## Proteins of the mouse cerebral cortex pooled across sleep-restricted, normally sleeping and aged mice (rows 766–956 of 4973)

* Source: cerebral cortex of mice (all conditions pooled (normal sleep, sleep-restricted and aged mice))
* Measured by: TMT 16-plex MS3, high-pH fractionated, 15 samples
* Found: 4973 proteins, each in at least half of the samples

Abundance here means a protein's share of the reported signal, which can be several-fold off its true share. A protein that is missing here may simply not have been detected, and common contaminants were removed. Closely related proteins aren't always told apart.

| symbol | accession | protein | abundance (%) |
| --- | --- | --- | --- |
| Dnajc5 | P60904 | DnaJ homolog subfamily C member 5 | 0.034 |
| Asrgl1 | Q8C0M9 | Isoaspartyl peptidase/L-asparaginase | 0.034 |
| Sae1 | Q9R1T2 | SUMO-activating enzyme subunit 1 | 0.034 |
| Gstp1/Gstp2 | P19157 | Glutathione S-transferase P 1 | 0.034 |
| Sh3glb2 | Q8R3V5 | Endophilin-B2 | 0.034 |
| Anxa7 | Q07076 | Annexin A7 | 0.034 |
| Esd | Q9R0P3 | S-formylglutathione hydrolase | 0.034 |
| Grm5 | Q3UVX5 | Metabotropic glutamate receptor 5 | 0.034 |
| Phyhipl | Q8BGT8 | Phytanoyl-CoA hydroxylase-interacting protein-like | 0.034 |
| Aldh6a1 | Q9EQ20 | Methylmalonate-semialdehyde/malonate-semialdehyde dehydrogenase [acylating], mitochondrial | 0.034 |
| Psmc2 | P46471 | 26S proteasome regulatory subunit 7 | 0.034 |
| Acaca | Q5SWU9 | Acetyl-CoA carboxylase 1 | 0.034 |
| Ivd | Q9JHI5 | Isovaleryl-CoA dehydrogenase, mitochondrial | 0.034 |
| Csrp1 | P97315 | Cysteine and glycine-rich protein 1 | 0.034 |
| Rgs6 | Q9Z2H2 | Regulator of G-protein signaling 6 | 0.034 |
| Csnk2a2 | O54833 | Casein kinase II subunit alpha' | 0.034 |
| Hapln1 | Q9QUP5 | Hyaluronan and proteoglycan link protein 1 | 0.034 |
| Stxbp5l | Q5DQR4 | Syntaxin-binding protein 5-like | 0.034 |
| Psma7 | Q9Z2U0 | Proteasome subunit alpha type-7 | 0.034 |
| Prkar1a | Q9DBC7 | cAMP-dependent protein kinase type I-alpha regulatory subunit | 0.033 |
| Atp1b2 | P14231 | Sodium/potassium-transporting ATPase subunit beta-2 | 0.033 |
| Tppp | Q7TQD2 | Tubulin polymerization-promoting protein | 0.033 |
| Cyp46a1 | Q9WVK8 | Cholesterol 24-hydroxylase | 0.033 |
| Stmn1 | P54227 | Stathmin | 0.033 |
| Spr | Q64105 | Sepiapterin reductase | 0.033 |
| Plxna1 | P70206 | Plexin-A1 | 0.033 |
| Septin11 | Q8C1B7 | Septin-11 | 0.033 |
| Gpm6a | P35802 | Neuronal membrane glycoprotein M6-a | 0.033 |
| Prkar2b | P31324 | cAMP-dependent protein kinase type II-beta regulatory subunit | 0.033 |
| Cadps2 | Q8BYR5 | Calcium-dependent secretion activator 2 | 0.033 |
| Gfm1 | Q8K0D5 | Elongation factor G, mitochondrial | 0.033 |
| Nceh1 | Q8BLF1 | Neutral cholesterol ester hydrolase 1 | 0.033 |
| Slc25a11 | Q9CR62 | Mitochondrial 2-oxoglutarate/malate carrier protein | 0.033 |
| Dynll2 | Q9D0M5 | Dynein light chain 2, cytoplasmic | 0.033 |
| Gabbr1 | Q9WV18 | Gamma-aminobutyric acid type B receptor subunit 1 | 0.033 |
| Rap1gap2 | Q5SVL6 | Rap1 GTPase-activating protein 2 | 0.033 |
| Cadm2 | Q8BLQ9 | Cell adhesion molecule 2 | 0.033 |
| Ppp2r5e | Q61151 | Serine/threonine-protein phosphatase 2A 56 kDa regulatory subunit epsilon isoform | 0.033 |
| Eif4b | Q8BGD9 | Eukaryotic translation initiation factor 4B | 0.033 |
| Adcy9 | P51830 | Adenylate cyclase type 9 | 0.033 |
| Ctbp1 | O88712 | C-terminal-binding protein 1 | 0.033 |
| Rapgef4 | Q9EQZ6 | Rap guanine nucleotide exchange factor 4 | 0.033 |
| Adgrl3 | Q80TS3 | Adhesion G protein-coupled receptor L3 | 0.033 |
| Hsd17b4 | P51660 | Peroxisomal multifunctional enzyme type 2 | 0.033 |
| FAM120A | Q6A0A9 | Constitutive coactivator of PPAR-gamma-like protein 1 | 0.033 |
| Klc1 | O88447 | Kinesin light chain 1 | 0.033 |
| Me1 | P06801 | NADP-dependent malic enzyme | 0.033 |
| Ptprs | B0V2N1 | Receptor-type tyrosine-protein phosphatase S | 0.033 |
| Rap1a | P62835 | Ras-related protein Rap-1A | 0.033 |
| Coro1b | Q9WUM3 | Coronin-1B | 0.033 |
| Psmc6 | P62334 | 26S proteasome regulatory subunit 10B | 0.033 |
| Cul1 | Q9WTX6 | Cullin-1 | 0.033 |
| Scai | Q8C8N2 | Protein SCAI | 0.033 |
| Clta | O08585 | Clathrin light chain A | 0.032 |
| Capzb | P47757 | F-actin-capping protein subunit beta | 0.032 |
| Prps1 | Q9D7G0 | Ribose-phosphate pyrophosphokinase 1 | 0.032 |
| Ptpa | P58389 | Serine/threonine-protein phosphatase 2A activator | 0.032 |
| Hras | Q61411 | GTPase HRas | 0.032 |
| Acadl | P51174 | Long-chain specific acyl-CoA dehydrogenase, mitochondrial | 0.032 |
| Glg1 | Q61543 | Golgi apparatus protein 1 | 0.032 |
| Alg2 | Q9DBE8 | Alpha-1,3/1,6-mannosyltransferase ALG2 | 0.032 |
| Rhog | P84096 | Rho-related GTP-binding protein RhoG | 0.032 |
| Cttnbp2 | B9EJA2 | Cortactin-binding protein 2 | 0.032 |
| Tjp1 | P39447 | Tight junction protein 1 | 0.032 |
| Rabgap1 | A2AWA9 | Rab GTPase-activating protein 1 | 0.032 |
| Rasgrf2 | P70392 | Ras-specific guanine nucleotide-releasing factor 2 | 0.032 |
| Iqsec2 | Q5DU25 | IQ motif and SEC7 domain-containing protein 2 | 0.032 |
| Ndufv2 | Q9D6J6 | NADH dehydrogenase [ubiquinone] flavoprotein 2, mitochondrial | 0.032 |
| Pakap | O54931 | PALM2-AKAP2 fusion protein | 0.032 |
| Mars1 | Q68FL6 | Methionine--tRNA ligase, cytoplasmic | 0.032 |
| Eif3b | Q8JZQ9 | Eukaryotic translation initiation factor 3 subunit B | 0.032 |
| Clip1 | Q922J3 | CAP-Gly domain-containing linker protein 1 | 0.032 |
| Pitrm1 | Q8K411 | Presequence protease, mitochondrial | 0.032 |
| Ranbp2 | Q9ERU9 | E3 SUMO-protein ligase RanBP2 | 0.032 |
| Mtarc2 | Q922Q1 | Mitochondrial amidoxime reducing component 2 | 0.032 |
| Dnajc11 | Q5U458 | DnaJ homolog subfamily C member 11 | 0.032 |
| Ndufs3 | Q9DCT2 | NADH dehydrogenase [ubiquinone] iron-sulfur protein 3, mitochondrial | 0.032 |
| Lgi1 | Q9JIA1 | Leucine-rich glioma-inactivated protein 1 | 0.032 |
| Xpo7 | Q9EPK7 | Exportin-7 | 0.032 |
| Suclg2 | Q9Z2I8 | Succinate--CoA ligase [GDP-forming] subunit beta, mitochondrial | 0.032 |
| Park7 | Q99LX0 | Parkinson disease protein 7 homolog | 0.032 |
| Rpl6 | P47911 | Large ribosomal subunit protein eL6 | 0.032 |
| Diras2 | Q5PR73 | GTP-binding protein Di-Ras2 | 0.032 |
| Ugp2 | Q91ZJ5 | UTP--glucose-1-phosphate uridylyltransferase | 0.032 |
| Myh14 | Q6URW6 | Myosin-14 | 0.031 |
| Gstm5 | P48774 | Glutathione S-transferase Mu 5 | 0.031 |
| Pitpnm2 | Q6ZPQ6 | Membrane-associated phosphatidylinositol transfer protein 2 | 0.031 |
| Mtx2 | O88441 | Metaxin-2 | 0.031 |
| Ube2v1 | Q9CZY3 | Ubiquitin-conjugating enzyme E2 variant 1 | 0.031 |
| Rps10 | P63325 | Small ribosomal subunit protein eS10 | 0.031 |
| Rabggta | Q9JHK4 | Geranylgeranyl transferase type-2 subunit alpha | 0.031 |
| Anp32a | O35381 | Acidic leucine-rich nuclear phosphoprotein 32 family member A | 0.031 |
| Scamp5 | Q9JKD3 | Secretory carrier-associated membrane protein 5 | 0.031 |
| Arhgap35 | Q91YM2 | Rho GTPase-activating protein 35 | 0.031 |
| Gucy1b1 | O54865 | Guanylate cyclase soluble subunit beta-1 | 0.031 |
| Adss2 | P46664 | Adenylosuccinate synthetase isozyme 2 | 0.031 |
| Gpm6b | P35803 | Neuronal membrane glycoprotein M6-b | 0.031 |
| Wasf1 | Q8R5H6 | Actin-binding protein WASF1 | 0.031 |
| Pfn2 | Q9JJV2 | Profilin-2 | 0.031 |
| Rap1gap | A2ALS5 | Rap1 GTPase-activating protein 1 | 0.031 |
| Cep170 | Q6A065 | Centrosomal protein of 170 kDa | 0.031 |
| Klc2 | O88448 | Kinesin light chain 2 | 0.031 |
| Ap1m1 | P35585 | AP-1 complex subunit mu-1 | 0.031 |
| Gja1 | P23242 | Gap junction alpha-1 protein | 0.031 |
| Myo1d | Q5SYD0 | Unconventional myosin-Id | 0.031 |
| Rhob | P62746 | Rho-related GTP-binding protein RhoB | 0.031 |
| Slc4a4 | O88343 | Electrogenic sodium bicarbonate cotransporter 1 | 0.031 |
| Dlgap1 | Q9D415 | Disks large-associated protein 1 | 0.031 |
| Aldh9a1 | Q9JLJ2 | 4-trimethylaminobutyraldehyde dehydrogenase | 0.031 |
| Acad9 | Q8JZN5 | Complex I assembly factor ACAD9, mitochondrial | 0.031 |
| Slk | O54988 | STE20-like serine/threonine-protein kinase | 0.031 |
| Uqcrfs1 | Q9CR68 | Cytochrome b-c1 complex subunit Rieske, mitochondrial | 0.031 |
| Acadvl | P50544 | Very long-chain specific acyl-CoA dehydrogenase, mitochondrial | 0.031 |
| Rims1 | Q99NE5 | Regulating synaptic membrane exocytosis protein 1 | 0.031 |
| Vcan | Q62059 | Versican core protein | 0.03 |
| Dclk2 | Q6PGN3 | Serine/threonine-protein kinase DCLK2 | 0.03 |
| Dnm2 | P39054 | Dynamin-2 | 0.03 |
| C2cd2l | Q80X80 | Phospholipid transfer protein C2CD2L | 0.03 |
| Dgkg | Q91WG7 | Diacylglycerol kinase gamma | 0.03 |
| Astn1 | Q61137 | Astrotactin-1 | 0.03 |
| Hnrnpa0 | Q9CX86 | Heterogeneous nuclear ribonucleoprotein A0 | 0.03 |
| Atp6v1d | P57746 | V-type proton ATPase subunit D | 0.03 |
| Pde1b | Q01065 | Dual specificity calcium/calmodulin-dependent 3',5'-cyclic nucleotide phosphodiesterase 1B | 0.03 |
| Ube3a | O08759 | Ubiquitin-protein ligase E3A | 0.03 |
| Syngr1 | O55100 | Synaptogyrin-1 | 0.03 |
| Trap1 | Q9CQN1 | Heat shock protein 75 kDa, mitochondrial | 0.03 |
| Rgs14 | P97492 | Regulator of G-protein signaling 14 | 0.03 |
| Idh2 | P54071 | Isocitrate dehydrogenase [NADP], mitochondrial | 0.03 |
| Atxn10 | P28658 | Ataxin-10 | 0.03 |
| Rpn2 | Q9DBG6 | Dolichyl-diphosphooligosaccharide--protein glycosyltransferase subunit 2 | 0.03 |
| Psmb5 | O55234 | Proteasome subunit beta type-5 | 0.03 |
| Tpr | F6ZDS4 | Nucleoprotein TPR | 0.03 |
| Cracdl | E9Q3M9 | Capping protein inhibiting regulator of actin like | 0.03 |
| Hpcal4 | Q8BGZ1 | Hippocalcin-like protein 4 | 0.03 |
| Mapk3 | Q63844 | Mitogen-activated protein kinase 3 | 0.03 |
| Pa2g4 | P50580 | Proliferation-associated protein 2G4 | 0.03 |
| Tfg | Q9Z1A1 | TFG protein | 0.03 |
| Dpp3 | Q99KK7 | Dipeptidyl peptidase 3 | 0.03 |
| Hycc2 | Q8C729 | Hyccin 2 | 0.03 |
| Usp15 | Q8R5H1 | Ubiquitin carboxyl-terminal hydrolase 15 | 0.03 |
| Gclc | P97494 | Glutamate--cysteine ligase catalytic subunit | 0.03 |
| Nap1l4 | Q78ZA7 | Nucleosome assembly protein 1-like 4 | 0.03 |
| Echs1 | Q8BH95 | Enoyl-CoA hydratase, mitochondrial | 0.029 |
| Map2k4 | P47809 | Dual specificity mitogen-activated protein kinase kinase 4 | 0.029 |
| Lingo1 | Q9D1T0 | Leucine-rich repeat and immunoglobulin-like domain-containing nogo receptor-interacting protein 1 | 0.029 |
| Gucy1a2 | F8VQK3 | Guanylate cyclase soluble subunit alpha-2 | 0.029 |
| Cadm1 | Q8R5M8 | Cell adhesion molecule 1 | 0.029 |
| Hibch | Q8QZS1 | 3-hydroxyisobutyryl-CoA hydrolase, mitochondrial | 0.029 |
| Aco1 | P28271 | Cytoplasmic aconitate hydratase | 0.029 |
| Calb2 | Q08331 | Calretinin | 0.029 |
| Vcpip1 | Q8CDG3 | Deubiquitinating protein VCPIP1 | 0.029 |
| Adap1 | E9PY16 | ArfGAP with dual PH domains 1 | 0.029 |
| Cul4b | A2A432 | Cullin-4B | 0.029 |
| Hnrnph1 | O35737 | Heterogeneous nuclear ribonucleoprotein H | 0.029 |
| Lrrc57 | Q9D1G5 | Leucine-rich repeat-containing protein 57 | 0.029 |
| Ipo7 | Q9EPL8 | Importin-7 | 0.029 |
| Nckipsd | Q9ESJ4 | NCK-interacting protein with SH3 domain | 0.029 |
| Rogdi | Q3TDK6 | Protein rogdi homolog | 0.029 |
| Ak1 | Q9R0Y5 | Adenylate kinase isoenzyme 1 | 0.029 |
| Eif3c | Q8R1B4 | Eukaryotic translation initiation factor 3 subunit C | 0.029 |
| Adss1 | P28650 | Adenylosuccinate synthetase isozyme 1 | 0.029 |
| Kcnma1 | Q08460 | Calcium-activated potassium channel subunit alpha-1 | 0.029 |
| Copb1 | Q9JIF7 | Coatomer subunit beta | 0.029 |
| Sec24c | G3X972 | SEC24 homolog C, COPII coat complex component | 0.029 |
| Tenm4 | Q3UHK6 | Teneurin-4 | 0.029 |
| Ak3 | Q9WTP7 | GTP:AMP phosphotransferase AK3, mitochondrial | 0.029 |
| Pgd | Q9DCD0 | 6-phosphogluconate dehydrogenase, decarboxylating | 0.029 |
| Elavl4 | Q61701 | ELAV-like protein 4 | 0.029 |
| Clybl | Q8R4N0 | Citramalyl-CoA lyase, mitochondrial | 0.029 |
| Cd200 | O54901 | OX-2 membrane glycoprotein | 0.029 |
| Cars1 | Q9ER72 | Cysteine--tRNA ligase, cytoplasmic | 0.029 |
| Ddx39b/Ddx39a | Q9Z1N5 | Spliceosome RNA helicase Ddx39b | 0.029 |
| Fbxl16 | A2RT62 | F-box/LRR-repeat protein 16 | 0.029 |
| Prepl | Q8C167 | Prolyl endopeptidase-like | 0.029 |
| Psmd13 | Q9WVJ2 | 26S proteasome non-ATPase regulatory subunit 13 | 0.029 |
| Cops3 | O88543 | COP9 signalosome complex subunit 3 | 0.029 |
| Csnk2a1 | Q60737 | Casein kinase II subunit alpha | 0.028 |
| Scamp1 | Q8K021 | Secretory carrier-associated membrane protein 1 | 0.028 |
| Fbxo2 | Q80UW2 | F-box only protein 2 | 0.028 |
| Ppp1r21 | Q3TDD9 | Protein phosphatase 1 regulatory subunit 21 | 0.028 |
| Srr | Q9QZX7 | Serine racemase | 0.028 |
| Camk2g | Q923T9 | Calcium/calmodulin-dependent protein kinase type II subunit gamma | 0.028 |
| Septin2 | P42208 | Septin-2 | 0.028 |
| Rap2a | Q80ZJ1 | Ras-related protein Rap-2a | 0.028 |
| Aldh1b1 | Q9CZS1 | Aldehyde dehydrogenase X, mitochondrial | 0.028 |
| Hnrnpd | Q60668 | Heterogeneous nuclear ribonucleoprotein D0 | 0.028 |
| Acot9/Acot10 | Q9R0X4 | Acyl-coenzyme A thioesterase 9, mitochondrial | 0.028 |
| Birc6 | O88738 | Dual E2 ubiquitin-conjugating enzyme/E3 ubiquitin-protein ligase BIRC6 | 0.028 |
| Slc6a1 | P31648 | Sodium- and chloride-dependent GABA transporter 1 | 0.028 |
| Hgs | Q99LI8 | Hepatocyte growth factor-regulated tyrosine kinase substrate | 0.028 |
| H4c1 | P62806 | Histone H4 | 0.028 |